Title: Sortilin (SORT1), Homo sapiens (entries 1 to 217 of 653)

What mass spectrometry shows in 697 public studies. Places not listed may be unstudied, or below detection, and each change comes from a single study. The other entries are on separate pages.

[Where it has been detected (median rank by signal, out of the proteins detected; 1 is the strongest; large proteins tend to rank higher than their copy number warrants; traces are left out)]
* iPSC-derived astrocytes (Homo sapiens with JC polyomavirus)  rank 370 of 7600 (1 study)
* breast milk  rank 39 of 78 (1 study)
* SK-MEL-2 cells  rank 410 of 6600 (1 study)
* MelJuSo cells  rank 540 of 6700 (1 study)
* dentate gyrus  rank 500 of 4900 (1 study)
* UPMD2 cells  rank 540 of 3200 (1 study)
* occipital artery  rank 640 of 4200 (1 study)
* sweat  rank 310 of 920 (2 studies, 300 to 320)
* temporal artery  rank 670 of 4200 (1 study)
* astrocytes (Homo sapiens with Human immunodeficiency virus 1 with Severe acute respiratory syndrome coronavirus 2)  rank 890 of 5600 (1 study)
* differentiated neural progenitor cells  rank 930 of 5900 (1 study)
* iris  rank 650 of 2800 (1 study)
* astrocytes (Homo sapiens with Severe acute respiratory syndrome coronavirus 2)  rank 1000 of 5600 (1 study)
* iPSC-derived neural cells  rank 1300 of 8300 (1 study)
* SK-MEL-28 cells  rank 1200 of 7000 (2 studies, 1100 to 1300)
* adipocytes  rank 880 of 3700 (2 studies, 690 to 1100)
* OMM2.3 cells  rank 860 of 3300 (1 study)
* UPMM3 cells  rank 860 of 3200 (1 study)
* thyroid  rank 720 of 2200 (1 study)
* WM239A cells  rank 1300 of 7200 (1 study)
* temporal cortex  rank 1100 of 4800 (2 studies, 910 to 1300)
* UPMM2 cells  rank 890 of 3000 (1 study)
* MDA-MB-468 cells  rank 1300 of 6700 (3 studies, 1200 to 2100)
* iPSC-derived astrocytes  rank 1400 of 6800 (4 studies, 460 to 3600)
* cerebrospinal fluid  rank 580 of 1100 (12 studies, middle half 500 to 640)
* BT-20 cells  rank 1400 of 6000 (2 studies, 1100 to 1600)
* skeletal muscle fibers  rank 1000 of 3200 (1 study)
* thoracic aorta  rank 1500 of 6800 (1 study)
* urine  rank 820 of 2000 (5 studies, 370 to 870)
* BeWo b30 cells  rank 1200 of 4000 (1 study)
* brainstem  rank 1200 of 4000 (1 study)
* 92-1 cells  rank 1000 of 2900 (1 study)
* uterine fluid  rank 920 of 2400 (1 study)
* astrocytes  rank 1200 of 4000 (2 studies, 820 to 1600)
* ARPE-19 cells  rank 1600 of 6600 (2 studies, 1200 to 1900)
* neural stem cells  rank 1800 of 8400 (2 studies, 1500 to 2100)
* glioblastoma stem cells  rank 1100 of 2900 (2 studies, 980 to 1200)
* MCF7 and T47D cells  rank 1700 of 7400 (1 study)
* prefrontal cortex  rank 1900 of 8500 (1 study)
* cerebral cortex  rank 1500 of 5500 (4 studies, 870 to 2600)
* cultured adipocytes  rank 1600 of 6000 (1 study)
* trophoblast stem cells  rank 1500 of 5200 (2 studies, 1300 to 1800)
* MNT-1 cells  rank 1600 of 5800 (2 studies, 750 to 2500)
* pancreatic neuroendocrine neoplasm  rank 1800 of 7000 (1 study)
* anterior lens capsule  rank 1600 of 5500 (1 study)
* U251 cells  rank 1600 of 5400 (3 studies, 1500 to 2200)
* retinal pigment epithelium  rank 1900 of 7100 (1 study)
* MRC-5 cells  rank 1800 of 5900 (1 study)
* mature monocyte-derived dendritic cells (Homo sapiens with human herpesvirus 2)  rank 1400 of 3800 (1 study)
* SK-MEL-239 cells  rank 1600 of 4700 (1 study)
* carotid atherosclerotic plaque  rank 1600 of 4400 (1 study)
* monocyte-derived mature dendritic cells  rank 1500 of 3900 (1 study)
* tear fluid  rank 1200 of 2700 (4 studies, 860 to 2200)
* mature monocyte-derived dendritic cells  rank 1500 of 3800 (1 study)
* placenta barrier model  rank 2000 of 7000 (1 study)
* differentiated neurons  rank 1400 of 3200 (1 study)
* renal proximal tubular epithelial cells  rank 2100 of 7500 (1 study)
* renal proximal tubular epithelial cells (Homo sapiens with BK polyomavirus)  rank 2100 of 7500 (1 study)
* GSC456 glioblastoma stem cells  rank 2000 of 7000 (1 study)
* MRC-5 cells (Homo sapiens with Simian adenovirus Y25 with Severe acute respiratory syndrome coronavirus 2)  rank 1900 of 5900 (1 study)
* Flp-In T-REx 293 cells  rank 2200 of 8300 (1 study)
* mural thrombus  rank 1000 of 1700 (1 study)
* monocyte-derived mature dendritic cells (Homo sapiens with Human alphaherpesvirus 2)  rank 1500 of 3900 (1 study)
* glioma stem cells  rank 2100 of 7000 (3 studies, 1200 to 2600)
* subcutaneous adipose tissue  rank 1600 of 3900 (3 studies, 610 to 2300)
* sputum  rank 1100 of 1900 (2 studies, 970 to 1200)
* substantia nigra  rank 1800 of 5000 (2 studies, 1700 to 1900)
* iPSC-derived retinal pigment epithelium  rank 2200 of 7600 (1 study)
* aqueous humor  rank 990 of 1500 (2 studies, 730 to 1200)
* white matter  rank 1400 of 3100 (4 studies, 300 to 1700)
* HepG2 cells  rank 2000 of 6200 (19 studies, middle half 1600 to 2300)
* K562 cells  rank 2000 of 6200 (19 studies, middle half 1700 to 2700)
* parietal cortex  rank 1600 of 3700 (1 study)
* kidney  rank 1900 of 5200 (2 studies, 1500 to 2300)
* glomerulus  rank 1100 of 1900 (3 studies, 980 to 1700)
* infrarenal aorta  rank 1300 of 2300 (1 study)
* platelets  rank 1600 of 3500 (5 studies, 880 to 1800)
* MEL202 R625G-DEG cells  rank 2300 of 7900 (1 study)
* occipital cortex  rank 1600 of 3800 (1 study)
* pancreatic islets  rank 1900 of 5200 (2 studies, 1900 to 2000)
* OMM2.5 cells  rank 1500 of 3400 (1 study)
* trigeminal ganglion  rank 1300 of 2300 (1 study)
* monocytes  rank 1300 of 2300 (1 study)
* temporal lobe  rank 1700 of 3800 (1 study)
* LPS141 cells  rank 2200 of 6600 (1 study)
* myotubes  rank 1300 of 2100 (1 study)
* Ishikawa cells  rank 2000 of 5400 (2 studies, 1800 to 2200)
* COR-L24 cells  rank 2500 of 8500 (1 study)
* neuroepithelial stem cells  rank 1600 of 3200 (1 study)
* meninges  rank 1400 of 2400 (1 study)
* transplanted colon organoids  rank 1900 of 4700 (1 study)
* monocyte-derived macrophages  rank 1800 of 4300 (7 studies, 1300 to 4500)
* OVCAR-3 cells  rank 2600 of 8700 (2 studies, 2000 to 3200)
* testis  rank 1700 of 3900 (2 studies, 920 to 2600)
* low-density neutrophils  rank 1600 of 3200 (1 study)
* OVSAHO cells  rank 2000 of 5000 (1 study)
* glioblastoma cells  rank 2200 of 6400 (5 studies, 1300 to 5100)
* iPSC-derived endothelial cells  rank 2300 of 6700 (1 study)
* thyroid gland  rank 1800 of 4100 (2 studies, 1800 to 1900)
* H460 cells  rank 2300 of 6500 (1 study)
* motor cortex  rank 1600 of 3000 (1 study)
* bronchoalveolar lavage fluid  rank 1300 of 2000 (3 studies, 1200 to 1900)
* RERF-LC-KJ cells  rank 1600 of 3300 (1 study)
* trophectoderm-like cells  rank 2600 of 8600 (1 study)
* kidney tubular epithelial cells  rank 2800 of 9200 (1 study)
* carotid artery  rank 1300 of 2200 (1 study)
* T47D cells  rank 1900 of 4300 (6 studies, 1600 to 2300)
* neural progenitor cells  rank 2500 of 7300 (3 studies, 2000 to 3300)
* diffuse intrinsic pontine glioma cells  rank 1900 of 4100 (1 study)
* HAP1 cells  rank 2500 of 7100 (10 studies, middle half 2000 to 2800)
* tumor  rank 2300 of 6200 (1 study)
* Huh7 cells (Homo sapiens with Dengue virus)  rank 1300 of 1800 (1 study)
* colon goblet cells  rank 2400 of 6800 (1 study)
* induced pluripotent stem cells  rank 2600 of 7700 (15 studies, middle half 2400 to 3000)
* iPSC-derived dopaminergic neurons  rank 2800 of 8800 (1 study)
* perirhinal cortex  rank 2100 of 4900 (1 study)
* dorsolateral prefrontal cortex  rank 1600 of 2800 (1 study)
* hippocampus  rank 1900 of 4200 (3 studies, 1900 to 2100)
* acute myeloid leukemia cells  rank 2000 of 4300 (1 study)
* kidney tubulointerstitium  rank 2500 of 6800 (1 study)
* T-ALL cells  rank 2600 of 7500 (1 study)
* iPSC-derived microglia  rank 2500 of 6700 (2 studies, 1300 to 3600)
* myoblasts  rank 1600 of 2700 (2 studies, 1100 to 2000)
* mammary xenograft tumor (Homo sapiens with Mus musculus)  rank 2700 of 8100 (1 study)
* kidney cortex  rank 2100 of 4600 (2 studies, 2000 to 2200)
* monocyte-derived mature dendritic cells (Homo sapiens with Human alphaherpesvirus 1)  rank 1900 of 3900 (1 study)
* microglia  rank 2600 of 7200 (1 study)
* iPSC-derived cardioids  rank 2100 of 4600 (1 study)
* hESC-derived organoids  rank 2600 of 7200 (1 study)
* blood platelets  rank 1700 of 3200 (3 studies, 1300 to 2200)
* embryoid bodies  rank 2600 of 7200 (1 study)
* iPSC-derived neuronal cells  rank 2700 of 7600 (1 study)
* frontal cortex  rank 1900 of 3900 (4 studies, 1200 to 2300)
* HepAD38 cells  rank 2000 of 4400 (1 study)
* high-grade glioma  rank 2100 of 4600 (1 study)
* premotor cortex  rank 1900 of 3700 (1 study)
* BE(2)-C cells  rank 2700 of 7400 (1 study)
* entorhinal cortex  rank 2100 of 4800 (1 study)
* SW480 cells  rank 2600 of 6900 (7 studies, 1800 to 4100)
* left ventricle  rank 2500 of 6700 (2 studies, 1900 to 3200)
* MCF-7 cells  rank 2300 of 5600 (24 studies, middle half 1900 to 2600)
* DAOY cells  rank 2400 of 5900 (2 studies, 2100 to 2700)
* KARPAS-45 cells  rank 1800 of 3400 (1 study)
* ovarian tumor  rank 2700 of 7300 (3 studies, 2600 to 3600)
* colon organoids  rank 2400 of 5400 (2 studies, 2000 to 2700)
* intermediate monocytes  rank 2100 of 4100 (1 study)
* pancreatic duct-like organoids  rank 2300 of 5200 (2 studies, 1200 to 3400)
* olfactory bulb  rank 1900 of 3300 (1 study)
* iPS cells  rank 2700 of 7100 (2 studies, 2400 to 3100)
* IMR-90 cells  rank 2800 of 7500 (1 study)
* induced neurons  rank 3000 of 8700 (2 studies, 2700 to 3400)
* sperm  rank 2300 of 5000 (5 studies, 1400 to 2800)
* medulloblastoma  rank 2900 of 7700 (2 studies, 2700 to 3100)
* SNU-423 cells  rank 2700 of 6600 (1 study)
* AGS cells  rank 2400 of 5300 (3 studies, 2400 to 2800)
* KYSE-270 cells  rank 3000 of 8300 (1 study)
* visceral adipose tissue  rank 1600 of 2300 (1 study)
* CaOV3 cells  rank 2400 of 5000 (1 study)
* brown adipocytes  rank 1800 of 3100 (1 study)
* PC-3 cells  rank 2600 of 5900 (2 studies, 1100 to 4000)
* Jurkat cells  rank 2800 of 6800 (11 studies, middle half 2300 to 3300)
* heart left ventricle  rank 2500 of 5500 (3 studies, 2100 to 3200)
* pancreatic β-like cell spheroids  rank 1600 of 2400 (1 study)
* SUP-T1 cells  rank 1900 of 3100 (1 study)
* HEK293 Flp-In cells  rank 3100 of 8400 (1 study)
* hTERT RPE-1 cells  rank 3000 of 7800 (2 studies, 1900 to 4100)
* iPSC-derived neurons  rank 2900 of 7500 (4 studies, 2000 to 3100)
* HEK293 cells  rank 2900 of 7100 (26 studies, middle half 2200 to 3300)
* medulloblastoma tumor  rank 3100 of 8300 (1 study)
* heart  rank 2300 of 4300 (2 studies, 2200 to 2300)
* cerebral organoids  rank 2900 of 6800 (5 studies, 2100 to 4300)
* embryonic stem cells  rank 2900 of 7200 (5 studies, 2500 to 3800)
* CHME3 cells  rank 2100 of 3800 (1 study)
* femoral artery  rank 2100 of 3600 (1 study)
* RD cells (Homo sapiens with Enterovirus A71)  rank 1800 of 2600 (1 study)
* lung adenocarcinoma cells  rank 2900 of 7100 (2 studies, 2000 to 3900)
* HCT-15 cells  rank 2700 of 5900 (2 studies, 1800 to 3600)
* mitral valve  rank 1900 of 3000 (1 study)
* CA1 region of hippocampus  rank 2500 of 5300 (1 study)
* lung  rank 3000 of 7300 (4 studies, 1400 to 3800)
* RD cells  rank 3100 of 7700 (2 studies, 2700 to 3500)
* melanoma  rank 3000 of 7300 (3 studies, 1200 to 3100)
* OCI-AML5 cells  rank 2700 of 5900 (1 study)
* brain  rank 2400 of 4500 (4 studies, 1300 to 2500)
* double-positive cells  rank 2700 of 5800 (1 study)
* Hep3B2.1-7 cells  rank 2900 of 6600 (1 study)
* pancreas  rank 2800 of 6200 (3 studies, 480 to 3500)
* esophagus  rank 2400 of 4600 (4 studies, 1100 to 3900)
* valve interstitial cells  rank 3100 of 7600 (1 study)
* cardiac organoids  rank 2600 of 5200 (2 studies, 1900 to 3200)
* Flp-In 293 cells  rank 3100 of 7700 (1 study)
* organotypic epidermis  rank 2900 of 6700 (1 study)
* mature monocyte-derived dendritic cells (Homo sapiens with human herpesvirus 1)  rank 2200 of 3800 (1 study)
* pluripotent stem cell-derived neurons  rank 2300 of 4100 (1 study)
* skull  rank 2300 of 4200 (2 studies, 2000 to 2700)
* LX-2 cells  rank 3100 of 7300 (2 studies, 1900 to 4300)
* myoblasts (Homo sapiens with Zika virus)  rank 2100 of 3300 (1 study)
* iPSC-derived cardiomyocyte differentiation culture  rank 2400 of 4400 (1 study)
* A431 cells  rank 3200 of 8000 (2 studies, 3000 to 3500)
* iPSC-derived cardiomyocytes  rank 2800 of 6100 (6 studies, 1500 to 3400)
* skeletal muscle  rank 2500 of 4600 (2 studies, 2400 to 2600)
* colorectal tumor  rank 3300 of 8000 (2 studies, 2200 to 4400)
* cortical organoids  rank 2600 of 4900 (3 studies, 2400 to 3700)
* NCI-H292 cells  rank 2800 of 6000 (1 study)
* BT-474 cells  rank 2900 of 6100 (3 studies, 2500 to 3700)
* colorectal cancer organoids  rank 2900 of 6300 (2 studies, 2200 to 3600)
* OE33 cells  rank 2500 of 4600 (2 studies, 2400 to 2600)
* interventricular septum  rank 2800 of 5400 (1 study)
* iPSC-derived cardiac cells  rank 3100 of 6800 (1 study)
* HCC1937 cells  rank 2400 of 4100 (1 study)
* Ewing sarcoma cells  rank 3200 of 7300 (1 study)
* neurons  rank 2800 of 5800 (1 study)
* patient-derived glioblastoma cells  rank 2400 of 4100 (1 study)
* skin  rank 2500 of 4400 (2 studies, 1700 to 3400)
* pancreatic tumor  rank 3400 of 8200 (2 studies, 3000 to 3800)
* kidney organoids  rank 2500 of 4200 (1 study)
* osteoblasts  rank 3200 of 7100 (1 study)